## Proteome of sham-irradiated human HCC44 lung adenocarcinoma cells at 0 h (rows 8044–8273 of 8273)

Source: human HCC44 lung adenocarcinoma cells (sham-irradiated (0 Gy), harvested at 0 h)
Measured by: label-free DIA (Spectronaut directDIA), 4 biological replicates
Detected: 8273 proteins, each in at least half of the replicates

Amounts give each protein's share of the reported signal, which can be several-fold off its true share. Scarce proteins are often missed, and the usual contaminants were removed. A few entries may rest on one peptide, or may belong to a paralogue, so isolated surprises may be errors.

| Rank | Gene | Protein id | Protein name | Share (ppm) |
| --- | --- | --- | --- | --- |
| 8044 | DOK1 | Q99704 | Docking protein 1 | 0.57 |
| 8045 | CCNQ | Q8N1B3 | Cyclin-Q | 0.57 |
| 8046 | PLEKHG4 | Q58EX7 | Puratrophin-1 | 0.57 |
| 8047 | ATP10D | Q9P241 | Phospholipid-transporting ATPase VD | 0.57 |
| 8048 | PCBP3 | P57721 | Poly(rC)-binding protein 3 | 0.57 |
| 8049 | FGFR2 | P21802 | Fibroblast growth factor receptor 2 | 0.57 |
| 8050 | PIGA | P37287 | Phosphatidylinositol N-acetylglucosaminyltransferase subunit A | 0.57 |
| 8051 | ZNF770 | Q6IQ21 | Zinc finger protein 770 | 0.57 |
| 8052 | NKAPD1 | Q6ZUT1 | Uncharacterized protein NKAPD1 | 0.56 |
| 8053 | PASK | Q96RG2 | PAS domain-containing serine/threonine-protein kinase | 0.56 |
| 8054 | ARHGAP23 | Q9P227 | Rho GTPase-activating protein 23 | 0.56 |
| 8055 | NCOA4 | Q13772 | Nuclear receptor coactivator 4 | 0.56 |
| 8056 | CCNL1 | Q9UK58 | Cyclin-L1 | 0.56 |
| 8057 | RNF168 | Q8IYW5 | E3 ubiquitin-protein ligase RNF168 | 0.56 |
| 8058 | CNK3/IPCEF1/CNKSR3 | G9CGD6 | CNK3/IPCEF1 fusion protein | 0.56 |
| 8059 | FBXL17 | Q9UF56 | F-box/LRR-repeat protein 17 | 0.55 |
| 8060 | ZSWIM8 | A7E2V4 | Zinc finger SWIM domain-containing protein 8 | 0.55 |
| 8061 | MLX | Q9UH92 | Max-like protein X | 0.54 |
| 8062 | DDHD2 | O94830 | Triacylglycerol hydrolase DDHD2 | 0.54 |
| 8063 | LRP11 | Q86VZ4 | Low-density lipoprotein receptor-related protein 11 | 0.54 |
| 8064 | LZTR1 | Q8N653 | Leucine-zipper-like transcriptional regulator 1 | 0.54 |
| 8065 | IRAK2 | O43187 | Interleukin-1 receptor-associated kinase-like 2 | 0.54 |
| 8066 | HERC3 | Q15034 | Probable E3 ubiquitin-protein ligase HERC3 | 0.54 |
| 8067 | MAFK | O60675 | Transcription factor MafK | 0.54 |
| 8068 | IFT140 | Q96RY7 | Intraflagellar transport protein 140 homolog | 0.54 |
| 8069 | PPP2R3A | Q06190 | Serine/threonine-protein phosphatase 2A regulatory subunit B'' subunit alpha | 0.54 |
| 8070 | MUTYH | Q9UIF7 | Adenine DNA glycosylase | 0.54 |
| 8071 | SENP7 | Q9BQF6 | Sentrin-specific protease 7 | 0.54 |
| 8072 | PLCL1 | Q15111 | Inactive phospholipase C-like protein 1 | 0.54 |
| 8073 | ASB1 | Q9Y576 | Ankyrin repeat and SOCS box protein 1 | 0.54 |
| 8074 | MYH13 | Q9UKX3 | Myosin-13 | 0.54 |
| 8075 | RGPD5 | Q99666 | RANBP2-like and GRIP domain-containing protein 5/6 | 0.53 |
| 8076 | OGFOD2 | Q6N063 | 2-oxoglutarate and iron-dependent oxygenase domain-containing protein 2 | 0.53 |
| 8077 | EFNA1 | P20827 | Ephrin-A1 | 0.53 |
| 8078 | ELOVL7 | A1L3X0 | Very long chain fatty acid elongase 7 | 0.53 |
| 8079 | F13A1 | P00488 | Coagulation factor XIII A chain | 0.53 |
| 8080 | PHKG2 | P15735 | Phosphorylase b kinase gamma catalytic chain, liver/testis isoform | 0.53 |
| 8081 | SESN2 | P58004 | Sestrin-2 | 0.53 |
| 8082 | CACNA1D | Q01668 | Voltage-dependent L-type calcium channel subunit alpha-1D | 0.53 |
| 8083 | ZBTB45 | Q96K62 | Zinc finger and BTB domain-containing protein 45 | 0.53 |
| 8084 | DENND4A | Q7Z401 | C-myc promoter-binding protein | 0.52 |
| 8085 | NID1 | P14543 | Nidogen-1 | 0.52 |
| 8086 | ALDH1A1 | P00352 | Aldehyde dehydrogenase 1A1 | 0.52 |
| 8087 | CA2 | P00918 | Carbonic anhydrase 2 | 0.52 |
| 8088 | SLC12A8 | A0AV02 | Solute carrier family 12 member 8 | 0.52 |
| 8089 | EVL | Q9UI08 | Ena/VASP-like protein | 0.52 |
| 8090 | FZD1 | Q9UP38 | Frizzled-1 | 0.51 |
| 8091 | LCMT2 | O60294 | tRNA wybutosine-synthesizing protein 4 | 0.51 |
| 8092 | TM2D2 | Q9BX73 | TM2 domain-containing protein 2 | 0.51 |
| 8093 | USP46 | P62068 | Ubiquitin carboxyl-terminal hydrolase 46 | 0.51 |
| 8094 | R3HCC1L | Q7Z5L2 | Coiled-coil domain-containing protein R3HCC1L | 0.51 |
| 8095 | GSTCD | Q8NEC7 | Glutathione S-transferase C-terminal domain-containing protein | 0.51 |
| 8096 | GAS2L2 | Q8NHY3 | GAS2-like protein 2 | 0.5 |
| 8097 | CHAD | O15335 | Chondroadherin | 0.5 |
| 8098 | FBXL6 | Q8N531 | F-box/LRR-repeat protein 6 | 0.5 |
| 8099 | ZRANB3 | Q5FWF4 | DNA annealing helicase and endonuclease ZRANB3 | 0.5 |
| 8100 | GSKIP | Q9P0R6 | GSK3B-interacting protein | 0.49 |
| 8101 | JMY | Q8N9B5 | Junction-mediating and -regulatory protein | 0.49 |
| 8102 | ASPHD2 | Q6ICH7 | Aspartate beta-hydroxylase domain-containing protein 2 | 0.49 |
| 8103 | NR2C2AP | Q86WQ0 | Nuclear receptor 2C2-associated protein | 0.49 |
| 8104 | EMP2 | P54851 | Epithelial membrane protein 2 | 0.48 |
| 8105 | NUDT10/NUDT11 | Q8NFP7 | Diphosphoinositol polyphosphate phosphohydrolase 3-alpha | 0.47 |
| 8106 | SMIM11 | P58511 | Small integral membrane protein 11 | 0.47 |
| 8107 | IVNS1ABP | Q9Y6Y0 | Influenza virus NS1A-binding protein | 0.47 |
| 8108 | SPTA1 | P02549 | Spectrin alpha chain, erythrocytic 1 | 0.47 |
| 8109 | TXNRD3 | Q86VQ6 | Thioredoxin reductase 3 | 0.46 |
| 8110 | EVC2 | Q86UK5 | Limbin | 0.46 |
| 8111 | LGALSL | Q3ZCW2 | Galectin-related protein | 0.46 |
| 8112 | TRAPPC2/TRAPPC2B | P0DI81 | Trafficking protein particle complex subunit 2 | 0.46 |
| 8113 | ADAMTS15 | Q8TE58 | A disintegrin and metalloproteinase with thrombospondin motifs 15 | 0.46 |
| 8114 | CPS1 | P31327 | Carbamoyl-phosphate synthase [ammonia], mitochondrial | 0.45 |
| 8115 | BACH1 | O14867 | Transcription regulator protein BACH1 | 0.45 |
| 8116 | ZNF264 | O43296 | Zinc finger protein 264 | 0.45 |
| 8117 | ZCCHC7 | Q8N3Z6 | Zinc finger CCHC domain-containing protein 7 | 0.45 |
| 8118 | VDR | P11473 | Vitamin D3 receptor | 0.45 |
| 8119 | USP37 | Q86T82 | Ubiquitin carboxyl-terminal hydrolase 37 | 0.45 |
| 8120 | GRK3 | P35626 | G protein-coupled receptor kinase 3 | 0.45 |
| 8121 | TBC1D9B | Q66K14 | TBC1 domain family member 9B | 0.45 |
| 8122 | SCUBE1/SCUBE2 | Q8IWY4 | Signal peptide, CUB and EGF-like domain-containing protein 1 | 0.44 |
| 8123 | GON7 | Q9BXV9 | EKC/KEOPS complex subunit GON7 | 0.44 |
| 8124 | Mgu | P10746 | Uroporphyrinogen-III synthase | 0.44 |
| 8125 | FBXL8 | Q96CD0 | F-box/LRR-repeat protein 8 | 0.44 |
| 8126 | RNF130 | Q86XS8 | E3 ubiquitin-protein ligase RNF130 | 0.44 |
| 8127 | RAD54L2 | Q9Y4B4 | Helicase ARIP4 | 0.44 |
| 8128 | ZNF485 | Q8NCK3 | Zinc finger protein 485 | 0.43 |
| 8129 | POLR3H | Q9Y535 | DNA-directed RNA polymerase III subunit RPC8 | 0.42 |
| 8130 | ACBD4 | Q8NC06 | Acyl-CoA-binding domain-containing protein 4 | 0.42 |
| 8131 | SMIM14 | Q96QK8 | Small integral membrane protein 14 | 0.42 |
| 8132 | UBE2L6 | O14933 | Ubiquitin/ISG15-conjugating enzyme E2 L6 | 0.41 |
| 8133 | ZNF329 | Q86UD4 | Zinc finger protein 329 | 0.41 |
| 8134 | ARHGAP30 | Q7Z6I6 | Rho GTPase-activating protein 30 | 0.41 |
| 8135 | POLD4 | Q9HCU8 | DNA polymerase delta subunit 4 | 0.41 |
| 8136 | ZNF689 | Q96CS4 | Zinc finger protein 689 | 0.41 |
| 8137 | BTBD9 | Q96Q07 | BTB/POZ domain-containing protein 9 | 0.41 |
| 8138 | ERICH1 | Q86X53 | Glutamate-rich protein 1 | 0.4 |
| 8139 | OGDHL | Q9ULD0 | 2-oxoglutarate dehydrogenase-like, mitochondrial | 0.4 |
| 8140 | HEMK1 | Q9Y5R4 | MTRF1L release factor glutamine methyltransferase | 0.4 |
| 8141 | RANGRF | Q9HD47 | Ran guanine nucleotide release factor | 0.4 |
| 8142 | BTBD1 | Q9H0C5 | BTB/POZ domain-containing protein 1 | 0.4 |
| 8143 | TULP4 | Q9NRJ4 | Tubby-related protein 4 | 0.39 |
| 8144 | FOXE1 | O00358 | Forkhead box protein E1 | 0.39 |
| 8145 | DIS3L | Q8TF46 | DIS3-like exonuclease 1 | 0.38 |
| 8146 | PCGF2 | P35227 | Polycomb group RING finger protein 2 | 0.38 |
| 8147 | CCDC146 | Q8IYE0 | Coiled-coil domain-containing protein 146 | 0.38 |
| 8148 | CARD10 | Q9BWT7 | Caspase recruitment domain-containing protein 10 | 0.37 |
| 8149 | ASNSD1 | Q9NWL6 | Asparagine synthetase domain-containing protein 1 | 0.37 |
| 8150 | MYH6 | P13533 | Myosin-6 | 0.37 |
| 8151 | TNIP2 | Q8NFZ5 | TNFAIP3-interacting protein 2 | 0.37 |
| 8152 | CTH | P32929 | Cystathionine gamma-lyase | 0.36 |
| 8153 | CXCL1 | P09341 | Growth-regulated alpha protein | 0.36 |
| 8154 | MORC1 | Q86VD1 | MORC family CW-type zinc finger protein 1 | 0.36 |
| 8155 | STK25 | O00506 | Serine/threonine-protein kinase 25 | 0.35 |
| 8156 | NKIRAS1 | Q9NYS0 | NF-kappa-B inhibitor-interacting Ras-like protein 1 | 0.35 |
| 8157 | PRKD3 | O94806 | Serine/threonine-protein kinase D3 | 0.35 |
| 8158 | CDAN1 | Q8IWY9 | Codanin-1 | 0.34 |
| 8159 | ADA | P00813 | Adenosine deaminase | 0.34 |
| 8160 | PREX1 | Q8TCU6 | Phosphatidylinositol 3,4,5-trisphosphate-dependent Rac exchanger 1 protein | 0.34 |
| 8161 | CYLD | Q9NQC7 | Ubiquitin carboxyl-terminal hydrolase CYLD | 0.34 |
| 8162 | ZBTB48 | P10074 | Zinc finger and BTB domain-containing protein 48 | 0.33 |
| 8163 | AKTIP | Q9H8T0 | AKT-interacting protein | 0.33 |
| 8164 | KDM2B | Q8NHM5 | Lysine-specific demethylase 2B | 0.33 |
| 8165 | TEPSIN | Q96N21 | AP-4 complex accessory subunit Tepsin | 0.32 |
| 8166 | RAD51D | O75771 | DNA repair protein RAD51 homolog 4 | 0.32 |
| 8167 | DNAAF2 | Q9NVR5 | Protein kintoun | 0.32 |
| 8168 | STRIP2 | Q9ULQ0 | Striatin-interacting protein 2 | 0.32 |
| 8169 | LOC127814297 | U3KPZ7 | RNA-binding protein 27 | 0.32 |
| 8170 | NEK4 | P51957 | Serine/threonine-protein kinase Nek4 | 0.32 |
| 8171 | MAFF | Q9ULX9 | Transcription factor MafF | 0.32 |
| 8172 | SH3BGRL2 | Q9UJC5 | SH3 domain-binding glutamic acid-rich-like protein 2 | 0.32 |
| 8173 | NAPB | Q9H115 | Beta-soluble NSF attachment protein | 0.31 |
| 8174 | MPP7 | Q5T2T1 | MAGUK p55 subfamily member 7 | 0.31 |
| 8175 | A0A1W2PQ13 | A0A1W2PQ13 | Major facilitator superfamily domain containing 14A | 0.3 |
| 8176 | GPR39 | O43194 | G-protein coupled receptor 39 | 0.3 |
| 8177 | MAP3K1 | Q13233 | Mitogen-activated protein kinase kinase kinase 1 | 0.3 |
| 8178 | RCHY1 | Q96PM5 | RING finger and CHY zinc finger domain-containing protein 1 | 0.29 |
| 8179 | ZNF268 | Q14587 | Zinc finger protein 268 | 0.29 |
| 8180 | HYAL2 | Q12891 | Hyaluronidase-2 | 0.29 |
| 8181 | ST14 | Q9Y5Y6 | Suppressor of tumorigenicity 14 protein | 0.29 |
| 8182 | MFSD2A | Q8NA29 | Sodium-dependent lysophosphatidylcholine symporter 1 | 0.29 |
| 8183 | PKHD1L1 | Q86WI1 | Fibrocystin-L | 0.29 |
| 8184 | FMN1 | Q68DA7 | Formin-1 | 0.28 |
| 8185 | TENT4A | Q5XG87 | Terminal nucleotidyltransferase 4A | 0.28 |
| 8186 | PERP | Q96FX8 | p53 apoptosis effector related to PMP-22 | 0.27 |
| 8187 | ABCA2 | Q9BZC7 | ATP-binding cassette sub-family A member 2 | 0.27 |
| 8188 | GEMIN8 | Q9NWZ8 | Gem-associated protein 8 | 0.27 |
| 8189 | ABHD18 | Q0P651 | Protein ABHD18 | 0.26 |
| 8190 | ZZEF1 | O43149 | Zinc finger ZZ-type and EF-hand domain-containing protein 1 | 0.26 |
| 8191 | LILRA3 | A0A0G2JMY9 | Leukocyte immunoglobulin-like receptor subfamily A member 3 | 0.26 |
| 8192 | CP | E9PFZ2 | Ceruloplasmin | 0.26 |
| 8193 | HAND2 | P61296 | Heart- and neural crest derivatives-expressed protein 2 | 0.25 |
| 8194 | NEU3 | Q9UQ49 | Sialidase-3 | 0.25 |
| 8195 | DTWD1 | Q8N5C7 | tRNA-uridine aminocarboxypropyltransferase 1 | 0.25 |
| 8196 | ARHGEF17 | Q96PE2 | Rho guanine nucleotide exchange factor 17 | 0.24 |
| 8197 | HDAC4 | P56524 | Histone deacetylase 4 | 0.24 |
| 8198 | UAP1L1 | Q3KQV9 | UDP-N-acetylhexosamine pyrophosphorylase-like protein 1 | 0.24 |
| 8199 | DGAT2 | Q96PD7 | Diacylglycerol O-acyltransferase 2 | 0.24 |
| 8200 | MIIP | Q5JXC2 | Migration and invasion-inhibitory protein | 0.24 |
| 8201 | PCDH12 | Q9NPG4 | Protocadherin-12 | 0.24 |
| 8202 | REV1 | Q9UBZ9 | DNA repair protein REV1 | 0.24 |
| 8203 | DNAH2 | Q9P225 | Dynein axonemal heavy chain 2 | 0.23 |
| 8204 | MAGED1 | Q9Y5V3 | Melanoma-associated antigen D1 | 0.23 |
| 8205 | CPNE7 | Q9UBL6 | Copine-7 | 0.22 |
| 8206 | KCNK1 | O00180 | Potassium channel subfamily K member 1 | 0.21 |
| 8207 | CENPT | Q96BT3 | Centromere protein T | 0.21 |
| 8208 | BAG4 | O95429 | BAG family molecular chaperone regulator 4 | 0.21 |
| 8209 | ANKRD33B | A6NCL7 | Ankyrin repeat domain-containing protein 33B | 0.21 |
| 8210 | HECA | Q9UBI9 | Headcase protein homolog | 0.2 |
| 8211 | PIGQ | Q9BRB3 | Phosphatidylinositol N-acetylglucosaminyltransferase subunit Q | 0.2 |
| 8212 | AHI1 | A0A7P0T7Z8 | Abelson helper integration site 1 | 0.18 |
| 8213 | PLEKHG5 | A0A6Q8PHD3 | Pleckstrin homology and RhoGEF domain containing G5 | 0.17 |
| 8214 | AKIP1 | Q9NQ31 | A-kinase-interacting protein 1 | 0.17 |
| 8215 | ABHD14A | Q9BUJ0 | Protein ABHD14A | 0.17 |
| 8216 | RECK | O95980 | Reversion-inducing cysteine-rich protein with Kazal motifs | 0.17 |
| 8217 | HELB | Q8NG08 | DNA helicase B | 0.16 |
| 8218 | RLF | Q13129 | Zinc finger protein Rlf | 0.14 |
| 8219 | SLC25A27 | O95847 | Mitochondrial uncoupling protein 4 | 0.14 |
| 8220 | MYADM | Q96S97 | Myeloid-associated differentiation marker | 0.14 |
| 8221 | SBF2 | Q86WG5 | Myotubularin-related protein 13 | 0.14 |
| 8222 | GMCL1 | Q96IK5 | Germ cell-less protein-like 1 | 0.14 |
| 8223 | SPRY1 | O43609 | Protein sprouty homolog 1 | 0.13 |
| 8224 | ZC3H12C | Q9C0D7 | Probable ribonuclease ZC3H12C | 0.13 |
| 8225 | SLC39A9 | Q9NUM3 | Zinc transporter ZIP9 | 0.13 |
| 8226 | S1PR2 | O95136 | Sphingosine 1-phosphate receptor 2 | 0.12 |
| 8227 | AGTPBP1 | Q9UPW5 | Cytosolic carboxypeptidase 1 | 0.12 |
| 8228 | ARHGEF3 | Q9NR81 | Rho guanine nucleotide exchange factor 3 | 0.11 |
| 8229 | KIF6 | Q6ZMV9 | Kinesin-like protein KIF6 | 0.11 |
| 8230 | SAMD8 | Q96LT4 | Sphingomyelin synthase-related protein 1 | 0.11 |
| 8231 | RGS7 | A0A8I5KVW2 | Regulator of G protein signaling 7 | 0.1 |
| 8232 | PRKAA2 | P54646 | 5'-AMP-activated protein kinase catalytic subunit alpha-2 | 0.09 |
| 8233 | ATP2B2 | Q01814 | Plasma membrane calcium-transporting ATPase 2 | 0.088 |
| 8234 | VEGFC | P49767 | Vascular endothelial growth factor C | 0.086 |
| 8235 | ATAD2B | Q9ULI0 | ATPase family AAA domain-containing protein 2B | 0.084 |
| 8236 | SARG | Q9BW04 | Specifically androgen-regulated gene protein | 0.084 |
| 8237 | KIAA1586 | Q9HCI6 | E3 SUMO-protein ligase KIAA1586 | 0.082 |
| 8238 | AATK | Q6ZMQ8 | Serine/threonine-protein kinase LMTK1 | 0.082 |
| 8239 | TMT1A | Q9H8H3 | Thiol S-methyltransferase TMT1A | 0.078 |
| 8240 | CPTP | Q5TA50 | Ceramide-1-phosphate transfer protein | 0.075 |
| 8241 | SPTBN5 | Q9NRC6 | Spectrin beta chain, non-erythrocytic 5 | 0.073 |
| 8242 | ZNF419 | E5RHZ9 | Zinc finger protein 419 | 0.066 |
| 8243 | OR13D1 | Q8NGV5 | Olfactory receptor 13D1 | 0.064 |
| 8244 | CAMKK2 | Q96RR4 | Calcium/calmodulin-dependent protein kinase kinase 2 | 0.045 |
| 8245 | ZSCAN21 | Q9Y5A6 | Zinc finger and SCAN domain-containing protein 21 | 0.038 |
| 8246 | BBS9 | Q3SYG4 | Protein PTHB1 | 0.035 |
| 8247 | UBR3 | Q6ZT12 | E3 ubiquitin-protein ligase UBR3 | 0.033 |
| 8248 | LSM10 | Q969L4 | U7 snRNA-associated Sm-like protein LSm10 | 0.031 |
| 8249 | GDPGP1 | Q6ZNW5 | GDP-D-glucose phosphorylase 1 | 0.028 |
| 8250 | NOTCH3 | Q9UM47 | Neurogenic locus notch homolog protein 3 | 0.024 |
| 8251 | SYDE1 | Q6ZW31 | Rho GTPase-activating protein SYDE1 | 0.017 |
| 8252 | HNF4A | A0A804HJJ6 | Hepatocyte nuclear factor 4 alpha | 0.015 |
| 8253 | CGN | Q9P2M7 | Cingulin | 0.014 |
| 8254 | CTNNA2 | P26232 | Catenin alpha-2 | 0.011 |
| 8255 | PDE3B | Q13370 | cGMP-inhibited 3',5'-cyclic phosphodiesterase 3B | 0.0089 |
| 8256 | ZNF761 | Q86XN6 | Zinc finger protein 761 | 0.0081 |
| 8257 | METTL26 | Q96S19 | Methyltransferase-like 26 | 0.0071 |
| 8258 | SLAMF9 | Q96A28 | SLAM family member 9 | 0.0033 |
| 8259 | SH3RF2 | Q8TEC5 | E3 ubiquitin-protein ligase SH3RF2 | 0.0027 |
| 8260 | FBXO39 | Q8N4B4 | F-box only protein 39 | 0.0014 |
| 8261 | CCM2L | Q9NUG4 | Cerebral cavernous malformations 2 protein-like | 0.0011 |
| 8262 | PARP15 | Q460N3 | Protein mono-ADP-ribosyltransferase PARP15 | 0.001 |
| 8263 | S100P | P25815 | Protein S100-P | 0.00079 |
| 8264 | HYLS1 | Q96M11 | Centriolar and ciliogenesis-associated protein HYLS1 | 0.00062 |
| 8265 | RAET1G | Q6H3X3 | UL-16 binding protein 5 | 0.00047 |
| 8266 | ZNF703 | Q9H7S9 | Zinc finger protein 703 | 0.00047 |
| 8267 | DKKL1 | Q9UK85 | Dickkopf-like protein 1 | 0.00047 |
| 8268 | CCDC170 | Q8IYT3 | Coiled-coil domain-containing protein 170 | 0.00046 |
| 8269 | CITED2 | Q99967 | Cbp/p300-interacting transactivator 2 | 0.0004 |
| 8270 | STON2 | Q8WXE9 | Stonin-2 | 0.00033 |
| 8271 | DDIT4 | Q9NX09 | DNA damage-inducible transcript 4 protein | 0.00031 |
| 8272 | NUAK1 | O60285 | NUAK family SNF1-like kinase 1 | 0.000039 |
| 8273 | ZNF266 | Q14584 | Zinc finger protein 266 | 0.000026 |